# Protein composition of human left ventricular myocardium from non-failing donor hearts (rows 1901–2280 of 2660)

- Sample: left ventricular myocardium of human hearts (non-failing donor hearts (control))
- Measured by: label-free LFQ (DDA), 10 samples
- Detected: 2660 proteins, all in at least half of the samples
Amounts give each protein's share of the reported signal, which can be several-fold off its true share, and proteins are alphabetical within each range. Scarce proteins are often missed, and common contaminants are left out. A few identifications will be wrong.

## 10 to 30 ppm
- AAMDC
- AASDHPPT
- ABCD3
- ABCF3
- ABLIM1
- ABR
- ACAD10
- ACBD3
- ACOX1
- ACSF3
- ACTR10
- ACY1
- ACYP1
- ADI1
- ADRM1
- AHCYL1/AHCYL2
- AKR1C2
- ALKBH7
- ALPK3
- ANKRD1
- APOE
- APOL2
- ARF6
- ARIH1
- ARL2
- ARMC10
- ARMCX1
- ARPC5
- ARRB1
- ARSA
- AS3MT
- ASPSCR1
- ATXN10
- BAG3
- BCCIP
- BIN1
- BTF3
- CA3
- CAPZA1
- CARM1
- CARS1
- CARS2
- CAVIN4
- CCAR2
- CCDC51
- CD109
- CD14
- CD163
- CDK18
- CDK5RAP3
- CIAO2B
- CIAPIN1
- CKAP5
- CLASP1
- CLASP2
- CLCC1
- CLPTM1
- CMAS
- CNBP
- CNN1
- COA3
- COL1A1
- COL4A1
- COMMD3
- COPG2
- COQ10B
- CSK
- CSPG4
- CTSA
- CTSC
- CXADR
- CYFIP2
- DAZAP1
- DCAKD
- DCPS
- DNAJA3
- DNAJB11
- DNAJC3
- DNAJC5
- DPM1
- DPP7
- DPP9
- DSG2
- EFEMP1
- EFHD2
- EIF1
- EIF2B1
- EIF2B5
- EIF3D
- EIF3E
- EIF3G
- EIF3H
- EIF3I
- EIF4E3
- ELMOD2
- EMC2
- EPM2AIP1
- EPS15L1
- ERO1A
- ETF1
- EXOC2
- EXOC5
- EXOG
- FAF1
- FAM234A
- FASTKD2
- FKBP5
- FMC1
- FTO
- G6PD
- GABARAPL2
- GATM
- GDE1
- GFER
- GFM2
- GFPT1
- GFUS
- GIMAP4
- GK/GK3
- GLG1
- GLTP
- GM2A
- GMPPA
- GMPPB
- GMPS
- GNAI1
- GNB4
- GNPAT
- GNPDA2
- GRB2
- GSK3A
- GSTM1
- H6PD
- HECTD1
- HERC4
- HMBS
- HNRNPC/HNRNPCL4/HNRNPCL1/…
- HNRNPF
- HNRNPUL1
- HOOK3
- HS1BP3
- HSPA12A
- HSPA12B
- HSPB8
- HSPBP1
- ICAM1
- ICAM2
- IGF2R
- IGHD
- IGLV3-16
- ILF3
- INF2
- INPP5A
- INPPL1
- ISCU
- ITGB5
- ITM2B
- JCHAIN
- KANK2
- KHDRBS1
- KIF13A
- KIFBP
- KPNA1
- KYAT3
- L3HYPDH
- LAMTOR2
- LARS2
- LIMCH1
- LMNA
- LMNB1
- LRBA
- LRRC20
- LRRC57
- LRSAM1
- MAGT1
- MAP2K3
- MAPRE3
- MAPT
- MIEN1
- MMAA
- MOB1A/MOB1B
- MRC1
- MRI1
- MRPL12
- MRPL19
- MRPL38
- MRPL39
- MRPS28
- MRPS30
- MRPS34
- MSI2
- MSRB2
- MSRB3
- MT-ATP8
- MTFP1
- MTFR1L
- MYG1
- MYL4
- NAA15
- NASP
- NBAS
- NDUFAF2
- NDUFV3
- NENF
- NIBAN2
- NMT1
- NPM1
- NRAP
- NT5C1A
- NUCB2
- NUDT19
- NUDT3
- ODR4
- OPTN
- OXA1L
- PAIP1
- PARL
- PARS2
- PCDH1
- PCID2
- PDK3
- PEF1
- PERM1
- PFDN4
- PGLYRP2
- PGRMC1
- PHKB
- PHKG1
- PHYHD1
- PHYKPL
- PIP4K2A
- PITHD1
- PLCD1
- PLD3
- PLG
- PLXDC2
- POFUT2
- POGLUT3
- PPID
- PPM1B
- PPP1R12A
- PPP1R12C
- PPP1R2B/PPP1R2
- PPP2R5E
- PPP6C
- PPTC7
- PREB
- PRKCA
- PROB1
- PRRC1
- PTPN1
- PUF60
- PVR
- PYGL
- PYROXD2
- QNG1
- RAB23
- RAB35
- RAB3A
- RAB3GAP1
- RAB8A
- RAP2C
- RBM24/RBM38
- RBP1
- RCN1
- RHEB
- RPA3
- RPLP0/RPLP0P6
- RPS16
- RPS2
- RPS3
- RPS4X
- RPS6KA3
- RPS7
- RPS8
- RRAGA/RRAGB
- S100B
- SART3
- SCAMP2
- SCO2
- SCP2
- SDCBP
- SEC11A
- SEL1L
- SELENOO
- SENP8
- SEPHS1
- SFXN4
- SGCE
- SH3BGRL
- SIRT2
- SKIC2
- SLC12A7
- SLC20A2
- SLC4A3
- SNX3
- SPEG
- SPHKAP
- SPTB
- SRP68
- STAT1
- STEAP4
- STK25
- STX12
- SUSD2
- SVIL
- SYNM
- TACC2
- TAMM41
- TAPBP
- TARS3
- TCAP
- TECR
- TFAM
- THOP1
- TIGAR
- TMED1
- TMEM245
- TMSB4X
- TMTC3
- TMX1
- TNXB
- TRIM28
- TRMT10C
- TSG101
- TSPAN9
- TTC1
- TTC38
- TXNDC12
- UAP1
- UAP1L1
- UBA2
- UBE2I
- UBE3C
- UBQLN1
- UBXN1
- UBXN6
- UGDH
- USP28
- USP47
- VAC14
- VAMP3
- VASP
- VIM
- VPS26B
- VPS35L
- VPS4A
- VPS4B
- VSNL1
- VWA8
- WARS2
- WASF2
- WASHC4
- WDR13
- WDR44
- YARS2
- ZW10
- ZYX

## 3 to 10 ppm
- AGRN
- AP1M1
- CSNK2B
- CTPS1
- DTD1
- EMC7
- FYCO1
- GABARAP
- HAX1
- HPCAL1
- MAP2K4
- MDP1
- MOB4
- MRPL47
- NAA25
- NUP93
- RRM2B
- S100A13
- SLC1A3
- TMED4
- WNK1
- XPO7